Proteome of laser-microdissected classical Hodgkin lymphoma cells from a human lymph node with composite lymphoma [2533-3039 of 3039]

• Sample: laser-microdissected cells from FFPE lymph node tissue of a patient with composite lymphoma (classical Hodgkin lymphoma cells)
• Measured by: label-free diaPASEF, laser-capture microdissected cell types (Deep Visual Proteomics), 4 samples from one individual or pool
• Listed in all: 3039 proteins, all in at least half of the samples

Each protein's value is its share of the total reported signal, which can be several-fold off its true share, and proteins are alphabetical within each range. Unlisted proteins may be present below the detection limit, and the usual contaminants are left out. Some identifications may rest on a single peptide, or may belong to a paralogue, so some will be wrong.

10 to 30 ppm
AATF (Protein AATF); AFTPH (Aftiphilin); AGK (Acylglycerol kinase, mitochondrial); AGPS (Alkyldihydroxyacetonephosphate synthase, peroxisomal); AKAP12 (A-kinase anchor protein 12); ANAPC1 (Anaphase-promoting complex subunit 1); AP2A2 (AP-2 complex subunit alpha-2); ARG1 (Arginase-1); ARHGEF18 (Rho guanine nucleotide exchange factor 18); ARIH1 (E3 ubiquitin-protein ligase ARIH1); ARL6IP4 (ADP-ribosylation factor-like protein 6-interacting protein 4); ARMT1 (Damage-control phosphatase ARMT1); ASMTL (Probable bifunctional dTTP/UTP pyrophosphatase/methyltransferase protein); ASPSCR1 (Tether containing UBX domain for GLUT4); ATG9A (Autophagy-related protein 9A); BAG5 (BAG family molecular chaperone regulator 5); BATF (Basic leucine zipper transcriptional factor ATF-like); BCKDHA (2-oxoisovalerate dehydrogenase subunit alpha, mitochondrial); BID (BH3-interacting domain death agonist).
BOD1L1 (Biorientation of chromosomes in cell division protein 1-like 1); BRK1 (Protein BRICK1); CA1 (Carbonic anhydrase 1); CCDC88B (Coiled-coil domain-containing protein 88B); CCNT1 (Cyclin-T1); CCR7 (C-C chemokine receptor type 7); CDK12 (Cyclin-dependent kinase 12); CHD1L (Chromodomain-helicase-DNA-binding protein 1-like); CIAO2B (Cytosolic iron-sulfur assembly component 2B); CIAO3 (Cytosolic iron-sulfur assembly component 3); CLASP2 (CLIP-associating protein 2); CLIP1 (CAP-Gly domain-containing linker protein 1); CLTA (Clathrin light chain A); CNOT11 (CCR4-NOT transcription complex subunit 11); COMT (Catechol O-methyltransferase); COPS2 (COP9 signalosome complex subunit 2); COPS6 (COP9 signalosome complex subunit 6); COPS7B (COP9 signalosome complex subunit 7b); COQ6 (Ubiquinone biosynthesis monooxygenase COQ6, mitochondrial).
COX7B (Cytochrome c oxidase subunit 7B, mitochondrial); CPSF2 (Cleavage and polyadenylation specificity factor subunit 2); CTPS1 (CTP synthase 1); CUL3 (Cullin-3); DBN1 (Drebrin); DBT (Lipoamide acyltransferase component of branched-chain alpha-keto acid dehydrogenase complex, mitochondrial); DCAF13 (DDB1- and CUL4-associated factor 13); DCTN6 (Dynactin subunit 6); DHX37 (Probable ATP-dependent RNA helicase DHX37); DHX8 (ATP-dependent RNA helicase DHX8); DNMBP (Dynamin-binding protein); DOCK11 (Dedicator of cytokinesis protein 11); DPP9 (Dipeptidyl peptidase 9); DUSP23 (Dual specificity protein phosphatase 23); DUSP3 (Dual specificity protein phosphatase 3); DYNC1LI2 (Cytoplasmic dynein 1 light intermediate chain 2); EHBP1L1 (EH domain-binding protein 1-like protein 1); EIPR1 (EARP and GARP complex-interacting protein 1); EPB41L3 (Band 4.1-like protein 3).
EXOSC2 (Exosome complex component RRP4); F2 (Prothrombin); FAM107B (Protein FAM107B); FAM120A (Constitutive coactivator of PPAR-gamma-like protein 1); FBXO6 (F-box only protein 6); FBXO7 (F-box only protein 7); FIS1 (Mitochondrial fission 1 protein); FKBP8 (Peptidyl-prolyl cis-trans isomerase FKBP8); FLOT1 (Flotillin-1); FNTA (Protein farnesyltransferase/geranylgeranyltransferase type-1 subunit alpha); GCHFR (GTP cyclohydrolase 1 feedback regulatory protein); GGA2 (ADP-ribosylation factor-binding protein GGA2); GID8 (Glucose-induced degradation protein 8 homolog); GIT2 (ARF GTPase-activating protein GIT2); GMDS (GDP-mannose 4,6 dehydratase); GMIP (GEM-interacting protein); GNAI3 (Guanine nucleotide-binding protein G(i) subunit alpha-3); GNPDA1 (Glucosamine-6-phosphate deaminase 1); GON7 (EKC/KEOPS complex subunit GON7).
GPSM3 (G-protein-signaling modulator 3); GRK6 (G protein-coupled receptor kinase 6); GSTT1 (Glutathione S-transferase theta-1); GTF3C3 (General transcription factor 3C polypeptide 3); GTSE1 (G2 and S phase-expressed protein 1); GYS1 (Glycogen [starch] synthase, muscle); HECTD3 (E3 ubiquitin-protein ligase HECTD3); HERC4 (Probable E3 ubiquitin-protein ligase HERC4); HIP1R (Huntingtin-interacting protein 1-related protein); HLA-F (HLA class I histocompatibility antigen, alpha chain F); HMBS (Porphobilinogen deaminase); HMGCS1 (Hydroxymethylglutaryl-CoA synthase, cytoplasmic); IBA57 (Iron-sulfur cluster assembly factor IBA57, mitochondrial); IDI1 (Isopentenyl-diphosphate Delta-isomerase 1); IFI35 (Interferon-induced 35 kDa protein); IKBKB (Inhibitor of nuclear factor kappa-B kinase subunit beta); IMP3 (U3 small nucleolar ribonucleoprotein protein IMP3); IMPDH1 (Inosine-5'-monophosphate dehydrogenase 1); INPP1 (Inositol polyphosphate 1-phosphatase).
INTS14 (Integrator complex subunit 14); IRF2BPL (Probable E3 ubiquitin-protein ligase IRF2BPL); ISCA2 (Iron-sulfur cluster assembly 2 homolog, mitochondrial); ITIH1 (Inter-alpha-trypsin inhibitor heavy chain H1); ITPR2/ITPR1 (Inositol 1,4,5-trisphosphate-gated calcium channel ITPR2); KLC1 (Kinesin light chain 1); KRI1 (Protein KRI1 homolog); LAMA4 (Laminin subunit alpha-4); LAMTOR5 (Ragulator complex protein LAMTOR5); LLPH (Protein LLP homolog); LMCD1 (LIM and cysteine-rich domains protein 1); LRWD1 (Leucine-rich repeat and WD repeat-containing protein 1); LZIC (Protein LZIC); MAK16 (Protein MAK16 homolog); MAP2K3 (Dual specificity mitogen-activated protein kinase kinase 3); MAPK14 (Mitogen-activated protein kinase 14); MED25 (Mediator of RNA polymerase II transcription subunit 25); MEF2C (Myocyte-specific enhancer factor 2C); MGAT1 (Alpha-1,3-mannosyl-glycoprotein 2-beta-N-acetylglucosaminyltransferase).
MORC3 (MORC family CW-type zinc finger protein 3); MORF4L1 (Mortality factor 4-like protein 1); MRGBP (MRG/MORF4L-binding protein); MRPL12 (Large ribosomal subunit protein bL12m); MSI2 (RNA-binding protein Musashi homolog 2); MTMR12 (Myotubularin-related protein 12); MTOR (Serine/threonine-protein kinase mTOR); MVD (Diphosphomevalonate decarboxylase); MYDGF (Myeloid-derived growth factor); MYLK (Myosin light chain kinase, smooth muscle); MYO1F (Unconventional myosin-If); MYOF (Myoferlin); NADK2 (NAD kinase 2, mitochondrial); NECAP2 (Adaptin ear-binding coat-associated protein 2); NFKBIE (NF-kappa-B inhibitor epsilon); NIFK (MKI67 FHA domain-interacting nucleolar phosphoprotein); NMD3 (60S ribosomal export protein NMD3); NME3 (Nucleoside diphosphate kinase 3); NRBP1 (Nuclear receptor-binding protein).
NSD3 (Histone-lysine N-methyltransferase NSD3); NUP133 (Nuclear pore complex protein Nup133); NUP205 (Nuclear pore complex protein Nup205); OAT (Ornithine aminotransferase, mitochondrial); PAAF1 (Proteasomal ATPase-associated factor 1); PALM2AKAP2 (PALM2-AKAP2 fusion protein); PARP10 (Protein mono-ADP-ribosyltransferase PARP10); PBRM1 (Protein polybromo-1); PDLIM5 (PDZ and LIM domain protein 5); PGAP1 (GPI inositol-deacylase); PIK3C3 (Phosphatidylinositol 3-kinase catalytic subunit type 3); PIK3R2 (Phosphatidylinositol 3-kinase regulatory subunit beta); PIN1 (Peptidyl-prolyl cis-trans isomerase NIMA-interacting 1); PIP4K2C (Phosphatidylinositol 5-phosphate 4-kinase type-2 gamma); PLEKHO2 (Pleckstrin homology domain-containing family O member 2); POFUT1 (GDP-fucose protein O-fucosyltransferase 1); POLB (DNA polymerase beta); POU2F2 (POU domain, class 2, transcription factor 2); PPAN (Suppressor of SWI4 1 homolog).
PPIE (Peptidyl-prolyl cis-trans isomerase E); PPIL2 (RING-type E3 ubiquitin-protein ligase PPIL2); PPP1R9B (Neurabin-2); PPP2R1B (Serine/threonine-protein phosphatase 2A 65 kDa regulatory subunit A beta isoform); PPP2R5C/PPP2R5D (Serine/threonine-protein phosphatase 2A 56 kDa regulatory subunit gamma isoform); PPP3CC (Serine/threonine-protein phosphatase 2B catalytic subunit gamma isoform); PPP3R1 (Calcineurin subunit B type 1); PPP6R2 (Serine/threonine-protein phosphatase 6 regulatory subunit 2); PQBP1 (Polyglutamine-binding protein 1); PRKRA (Interferon-inducible double-stranded RNA-dependent protein kinase activator A); PSAP (Prosaposin); PSMG2 (Proteasome assembly chaperone 2); PUM1 (Pumilio homolog 1); QNG1 (Queuosine 5'-phosphate N-glycosylase/hydrolase); QRICH1 (Transcriptional regulator QRICH1); RABEP1 (Rab GTPase-binding effector protein 1); RAD9A (Cell cycle checkpoint control protein RAD9A); RBM12B (RNA-binding protein 12B); RBM38 (RNA-binding protein 38).
RBPJ (Recombining binding protein suppressor of hairless); RCOR1 (REST corepressor 1); RDH14 (Retinol dehydrogenase 14); RFX5 (DNA-binding protein RFX5); RIC8A (Chaperone Ric-8A); ROCK1 (Rho-associated protein kinase 1); RPP25 (Ribonuclease P protein subunit p25); RPS6KA1 (Ribosomal protein S6 kinase alpha-1); RRAGB/RRAGA (Ras-related GTP-binding protein B); RRP7A (Ribosomal RNA-processing protein 7 homolog A); RSBN1 (Lysine-specific demethylase 9); RSRC1 (Serine/Arginine-related protein 53); RUFY1 (RUN and FYVE domain-containing protein 1); SBDS (Ribosome maturation protein SBDS); SDCBP (Syntenin-1); SELENOH (Selenoprotein H); SEPTIN8 (Septin-8); SETD1A (Histone-lysine N-methyltransferase SETD1A); SH3GLB2 (Endophilin-B2).
SHPRH (E3 ubiquitin-protein ligase SHPRH); SIRT5 (NAD-dependent protein deacylase sirtuin-5, mitochondrial); SKIC3 (Superkiller complex protein 3); SLC25A12 (Electrogenic aspartate/glutamate antiporter SLC25A12, mitochondrial); SMG9 (Nonsense-mediated mRNA decay factor SMG9); SNX12 (Sorting nexin-12); SP2 (Transcription factor Sp2); SP3 (Transcription factor Sp3); SPTLC1 (Serine palmitoyltransferase 1); SREK1 (Splicing regulatory glutamine/lysine-rich protein 1); SRP72 (Signal recognition particle subunit SRP72); STAM (Signal transducing adapter molecule 1); SUMF2 (Inactive C-alpha-formylglycine-generating enzyme 2); TAB1 (TGF-beta-activated kinase 1 and MAP3K7-binding protein 1); TACO1 (Translational activator of cytochrome c oxidase 1); TAF6 (Transcription initiation factor TFIID subunit 6); TBC1D9B (TBC1 domain family member 9B); THEMIS (Protein THEMIS); THOC5 (THO complex subunit 5).
THTPA (Thiamine-triphosphatase); TICAM2/TMED7 (TIR domain-containing adapter molecule 2); TIMM13 (Mitochondrial import inner membrane translocase subunit Tim13); TIMM22 (Mitochondrial import inner membrane translocase subunit Tim22); TNIP1 (TNFAIP3-interacting protein 1); TNIP2 (TNFAIP3-interacting protein 2); TRAPPC9 (Trafficking protein particle complex subunit 9); TRIM38 (E3 ubiquitin-protein ligase TRIM38); TRIM65 (E3 ubiquitin-protein ligase TRIM65); TRIOBP (TRIO and F-actin-binding protein); TRIP6 (Thyroid receptor-interacting protein 6); TUBGCP2 (Gamma-tubulin complex component 2); TXLNG (Gamma-taxilin); UBE2O ((E3-independent) E2 ubiquitin-conjugating enzyme); UBR1 (E3 ubiquitin-protein ligase UBR1); UCHL3 (Ubiquitin carboxyl-terminal hydrolase isozyme L3); USP47 (Ubiquitin carboxyl-terminal hydrolase 47); USP9X (Ubiquitin carboxyl-terminal hydrolase 9X); VCAM1 (Vascular cell adhesion protein 1).
VPS11 (Vacuolar protein sorting-associated protein 11 homolog); VPS33B (Vacuolar protein sorting-associated protein 33B); VPS39 (Vam6/Vps39-like protein); VRK1 (Serine/threonine-protein kinase VRK1); WASF2 (Actin-binding protein WASF2); WDHD1 (WD repeat and HMG-box DNA-binding protein 1); WDR74 (WD repeat-containing protein 74); WDR75 (WD repeat-containing protein 75); YBX3 (Y-box-binding protein 3); YME1L1 (ATP-dependent zinc metalloprotease YME1L1); ZNF574 (Zinc finger protein 574); ZRANB2 (Zinc finger Ran-binding domain-containing protein 2).

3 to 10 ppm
ABHD16A (Phosphatidylserine lipase ABHD16A); ABRACL (Costars family protein ABRACL); ACBD3 (Golgi resident protein GCP60); ADA (Adenosine deaminase); AKAP17A (A-kinase anchor protein 17A); ALDH3A2 (Aldehyde dehydrogenase family 3 member A2); ALDH6A1 (Methylmalonate-semialdehyde/malonate-semialdehyde dehydrogenase [acylating], mitochondrial); ANKFY1 (Rabankyrin-5); AP1G1 (AP-1 complex subunit gamma-1); APIP (Methylthioribulose-1-phosphate dehydratase); ARHGAP27 (Rho GTPase-activating protein 27); ARID2 (AT-rich interactive domain-containing protein 2); ARMC6 (Armadillo repeat-containing protein 6).
ASCC2 (Activating signal cointegrator 1 complex subunit 2); ASCC3 (Activating signal cointegrator 1 complex subunit 3); ATF7IP (Activating transcription factor 7-interacting protein 1); ATL3 (Atlastin-3); ATP6V0C (V-type proton ATPase 16 kDa proteolipid subunit c); ATRX (Transcriptional regulator ATRX); BLOC1S3 (Biogenesis of lysosome-related organelles complex 1 subunit 3); BMP2K (BMP-2-inducible protein kinase); BPTF (Nucleosome-remodeling factor subunit BPTF); BRCC3 (Lys-63-specific deubiquitinase BRCC36); BRD7 (Bromodomain-containing protein 7); C8orf82 (UPF0598 protein C8orf82); CACTIN (Splicing factor Cactin).
CCDC22 (Coiled-coil domain-containing protein 22); CDC40 (Pre-mRNA-processing factor 17); CDK5RAP3 (CDK5 regulatory subunit-associated protein 3); CENPV (Centromere protein V); CEPT1 (Choline/ethanolaminephosphotransferase 1); CFH (Complement factor H); CHD8 (Chromodomain-helicase-DNA-binding protein 8); CHMP4B (Charged multivesicular body protein 4b); CLPTM1 (Putative lipid scramblase CLPTM1); COL18A1 (Collagen alpha-1(XVIII) chain); COX7C (Cytochrome c oxidase subunit 7C, mitochondrial); CRK (Adapter molecule crk); CSRP2 (Cysteine and glycine-rich protein 2).
CTNNA2/CTNNA1 (Catenin alpha-2); DCK (Deoxycytidine kinase); DCTN4 (Dynactin subunit 4); DDX20 (Probable ATP-dependent RNA helicase DDX20); DENND4B (DENN domain-containing protein 4B); DGLUCY (D-glutamate cyclase, mitochondrial); DNAJC17 (DnaJ homolog subfamily C member 17); DOK3 (Docking protein 3); DPM1 (Dolichol-phosphate mannosyltransferase subunit 1); DRAP1 (Dr1-associated corepressor); DSE (Dermatan-sulfate epimerase); DSN1 (Kinetochore-associated protein DSN1 homolog); DUS3L (tRNA-dihydrouridine(47) synthase [NAD(P)(+)]-like).
EDF1 (Endothelial differentiation-related factor 1); EGLN1 (Egl nine homolog 1); EIF2B2 (Translation initiation factor eIF2B subunit beta); ELMO2 (Engulfment and cell motility protein 2); EMC1 (ER membrane protein complex subunit 1); ERBIN (Erbin); ERCC3 (General transcription and DNA repair factor IIH helicase/translocase subunit XPB); ERCC5 (DNA excision repair protein ERCC-5); ERO1A (ERO1-like protein alpha); EXOC4 (Exocyst complex component 4); EXOC8 (Exocyst complex component 8); EXOSC8 (Exosome complex component RRP43); FAH (Fumarylacetoacetase).
FBXO28 (F-box only protein 28); FDX2 (Ferredoxin-2, mitochondrial); FGD2 (FYVE, RhoGEF and PH domain-containing protein 2); FGD3 (FYVE, RhoGEF and PH domain-containing protein 3); FGFR1OP2 (FGFR1 oncogene partner 2); FLAD1 (FAD synthase); FLI1 (Friend leukemia integration 1 transcription factor); FRMD4A (FERM domain-containing protein 4A); GABPA (GA-binding protein alpha chain); GADD45GIP1 (Large ribosomal subunit protein mL64); GAPVD1 (GTPase-activating protein and VPS9 domain-containing protein 1); GEMIN6 (Gem-associated protein 6); GFER (FAD-linked sulfhydryl oxidase ALR).
GIMAP5 (GTPase IMAP family member 5); GIT1 (ARF GTPase-activating protein GIT1); GPATCH11 (G patch domain-containing protein 11); GRWD1 (Glutamate-rich WD repeat-containing protein 1); GSDMA (Gasdermin-A); HECA (Headcase protein homolog); HIKESHI (Protein Hikeshi); HMGN5 (High mobility group nucleosome-binding domain-containing protein 5); HMOX1 (Heme oxygenase 1); IFT27 (Intraflagellar transport protein 27 homolog); IGHD (Immunoglobulin heavy constant delta); INPP5F (Phosphatidylinositide phosphatase SAC2); INTS12 (Integrator complex subunit 12).
INTS5 (Integrator complex subunit 5); ITPKB (Inositol-trisphosphate 3-kinase B); KMO (Kynurenine 3-monooxygenase); LAMA5 (Laminin subunit alpha-5); LEO1 (RNA polymerase-associated protein LEO1); LHPP (Phospholysine phosphohistidine inorganic pyrophosphate phosphatase); LIMD2 (LIM domain-containing protein 2); LIX1L (LIX1-like protein); LSM6 (U6 snRNA-associated Sm-like protein LSm6); MAP1S (Microtubule-associated protein 1S); MAP4K5 (Mitogen-activated protein kinase kinase kinase kinase 5); MBD2 (Methyl-CpG-binding domain protein 2); MED15 (Mediator of RNA polymerase II transcription subunit 15).
MED23 (Mediator of RNA polymerase II transcription subunit 23); MFN2 (Mitofusin-2); MINK1 (Misshapen-like kinase 1); MMAA (Methylmalonic aciduria type A protein, mitochondrial); MMP9 (Matrix metalloproteinase-9); MOCS3 (Adenylyltransferase and sulfurtransferase MOCS3); MRPL46 (Large ribosomal subunit protein mL46); MRPL48 (Large ribosomal subunit protein mL48); MRPL49 (Large ribosomal subunit protein mL49); MTMR6 (Phosphatidylinositol-3,5-bisphosphate 3-phosphatase MTMR6); MYO9B (Unconventional myosin-IXb); NAXD (ATP-dependent (S)-NAD(P)H-hydrate dehydratase); NBAS (NBAS subunit of NRZ tethering complex).
NCBP1 (Nuclear cap-binding protein subunit 1); NCF2 (Neutrophil cytosol factor 2); NDEL1/NDE1 (Nuclear distribution protein nudE-like 1); NDUFAB1 (Acyl carrier protein, mitochondrial); NDUFAF4 (NADH dehydrogenase [ubiquinone] 1 alpha subcomplex assembly factor 4); NDUFB9 (NADH dehydrogenase [ubiquinone] 1 beta subcomplex subunit 9); NFS1 (Cysteine desulfurase); NOM1 (Nucleolar MIF4G domain-containing protein 1); NR2C2 (Nuclear receptor subfamily 2 group C member 2); NR3C1 (Glucocorticoid receptor); NSL1 (Kinetochore-associated protein NSL1 homolog); NUBP2 (Cytosolic Fe-S cluster assembly factor NUBP2); NUMB (Protein numb homolog).
NUP54 (Nucleoporin p54); NVL (Nuclear valosin-containing protein-like); OVCA2 (Esterase OVCA2); PAG1 (Phosphoprotein associated with glycosphingolipid-enriched microdomains 1); PANK2 (Pantothenate kinase 2, mitochondrial); PAPOLG (Poly(A) polymerase gamma); PAWR (PRKC apoptosis WT1 regulator protein); PAX5 (Paired box protein Pax-5); PIN4 (Peptidyl-prolyl cis-trans isomerase NIMA-interacting 4); POLR3A (DNA-directed RNA polymerase III subunit RPC1); POP4 (Ribonuclease P protein subunit p29); POU2F1 (POU domain, class 2, transcription factor 1); PPIL4 (Peptidyl-prolyl cis-trans isomerase-like 4).
PPM1A (Protein phosphatase 1A); PPP1R14B (Protein phosphatase 1 regulatory subunit 14B); PPP1R21 (Protein phosphatase 1 regulatory subunit 21); PRAG1 (Inactive tyrosine-protein kinase PRAG1); PRCC (Proline-rich protein PRCC); PRKCH (Protein kinase C eta type); PRPSAP1 (Phosphoribosyl pyrophosphate synthase-associated protein 1); PSMF1 (Proteasome inhibitor PI31 subunit); PTBP2 (Polypyrimidine tract-binding protein 2); PTDSS2 (Phosphatidylserine synthase 2); PTPN12 (Tyrosine-protein phosphatase non-receptor type 12); PURB (Transcriptional regulator protein Pur-beta); PXN (Paxillin).
QTRT2 (Queuine tRNA-ribosyltransferase accessory subunit 2); RAB4B (Ras-related protein Rab-4B); RBM34 (RNA-binding protein 34); RBM7 (RNA-binding protein 7); RCN2 (Reticulocalbin-2); RCOR3 (REST corepressor 3); RDH11 (Retinol dehydrogenase 11); RDX (Radixin); RENBP (N-acylglucosamine 2-epimerase); RFC1 (Replication factor C subunit 1); RFC3 (Replication factor C subunit 3); RIF1 (Telomere-associated protein RIF1); RIOX2 (Ribosomal oxygenase 2).
RNASEH2B (Ribonuclease H2 subunit B); RNF214 (RING finger protein 214); RPTOR (Regulatory-associated protein of mTOR); S100A13 (Protein S100-A13); SBF1 (Myotubularin-related protein 5); SCLY (Selenocysteine lyase); SCPEP1 (Retinoid-inducible serine carboxypeptidase); SCYL2 (SCY1-like protein 2); SEC13 (Protein SEC13 homolog); SEC62 (Translocation protein SEC62); SEPTIN11 (Septin-11); SF3B6 (Splicing factor 3B subunit 6); SHOC2 (Leucine-rich repeat protein SHOC-2).
SLC25A11 (Mitochondrial 2-oxoglutarate/malate carrier protein); SMARCAL1 (SWI/SNF-related matrix-associated actin-dependent regulator of chromatin subfamily A-like protein 1); SNX9 (Sorting nexin-9); SPAG9 (C-Jun-amino-terminal kinase-interacting protein 4); SPATS2L (SPATS2-like protein); STAG1 (Cohesin subunit SA-1); STRN4 (Striatin-4); SURF4 (Surfeit locus protein 4); SUZ12 (Polycomb protein SUZ12); SYF2 (Pre-mRNA-splicing factor SYF2); SYNRG (Synergin gamma); TAF10 (Transcription initiation factor TFIID subunit 10); TAF4 (Transcription initiation factor TFIID subunit 4).
TBL2 (Transducin beta-like protein 2); TCF20 (Transcription factor 20); TEX10 (Testis-expressed protein 10); TFIP11 (Tuftelin-interacting protein 11); TGOLN2 (Trans-Golgi network integral membrane protein 2); TJP2 (Tight junction protein 2); TMEM263 (Transmembrane protein 263); TMEM41B (Transmembrane protein 41B); TOMM34 (Mitochondrial import receptor subunit TOM34); TRIM21 (E3 ubiquitin-protein ligase TRIM21); TSSC4 (U5 small nuclear ribonucleoprotein TSSC4); TUBGCP3 (Gamma-tubulin complex component 3); TUBGCP6 (Gamma-tubulin complex component 6).
TXNDC9 (Thioredoxin domain-containing protein 9); UBE3A (Ubiquitin-protein ligase E3A); UBE3C (Ubiquitin-protein ligase E3C); UBXN7 (UBX domain-containing protein 7); UHRF1 (E3 ubiquitin-protein ligase UHRF1); UHRF2 (E3 ubiquitin-protein ligase UHRF2); UIMC1 (BRCA1-A complex subunit RAP80); UTP20 (Small subunit processome component 20 homolog); VCPIP1 (Deubiquitinating protein VCPIP1); VPS25 (Vacuolar protein-sorting-associated protein 25); VPS45 (Vacuolar protein sorting-associated protein 45); VPS52 (Vacuolar protein sorting-associated protein 52 homolog); WAC (WW domain-containing adapter protein with coiled-coil).
WARS2 (Tryptophan--tRNA ligase, mitochondrial); WASH6P (WAS protein family homolog 6); WDR5 (WD repeat-containing protein 5); XPO4 (Exportin-4); YIPF5 (Protein YIPF5); YTHDC1 (YTH domain-containing protein 1); YTHDF1 (YTH domain-containing family protein 1); ZC3HC1 (Zinc finger C3HC-type protein 1); ZFP91 (E3 ubiquitin-protein ligase ZFP91); ZGPAT (Zinc finger CCCH-type with G patch domain-containing protein); ZNF710 (Zinc finger protein 710).

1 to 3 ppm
ADPRH (ADP-ribosylhydrolase ARH1); ARID4B (AT-rich interactive domain-containing protein 4B); BLNK (B-cell linker protein); CBL (E3 ubiquitin-protein ligase CBL); CDK9 (Cyclin-dependent kinase 9); CMPK2 (UMP-CMP kinase 2, mitochondrial); FABP4 (Fatty acid-binding protein, adipocyte); HSPBAP1 (HSPB1-associated protein 1); IGHV1-18 (Immunoglobulin heavy variable 1-18); LRRK2 (Leucine-rich repeat serine/threonine-protein kinase 2); LSM12 (Protein LSM12); MAN2C1 (Alpha-mannosidase 2C1); MED16 (Mediator of RNA polymerase II transcription subunit 16); MLEC (Malectin); MYO1C (Unconventional myosin-Ic); NCOR2 (Nuclear receptor corepressor 2).
NEDD1 (Protein NEDD1); NT5C3A (Cytosolic 5'-nucleotidase 3A); POLR2D (DNA-directed RNA polymerase II subunit RPB4); PRG2 (Bone marrow proteoglycan); RAB2B (Ras-related protein Rab-2B); RRP8 (Ribosomal RNA-processing protein 8); S100A14 (Protein S100-A14); SMAD2 (Mothers against decapentaplegic homolog 2); SPOUT1 (28S rRNA (uridine-N(3))-methyltransferase); STAP1 (Signal-transducing adaptor protein 1); TAF9 (Transcription initiation factor TFIID subunit 9); TFCP2 (Alpha-globin transcription factor CP2).

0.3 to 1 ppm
CRTC3 (CREB-regulated transcription coactivator 3); DHX40 (Probable ATP-dependent RNA helicase DHX40); MRPL9 (Large ribosomal subunit protein bL9m); SLC2A3/SLC2A14 (Solute carrier family 2, facilitated glucose transporter member 3); TMEM192 (Transmembrane protein 192); TSPYL1 (Testis-specific Y-encoded-like protein 1); TTC9 (Tetratricopeptide repeat protein 9A).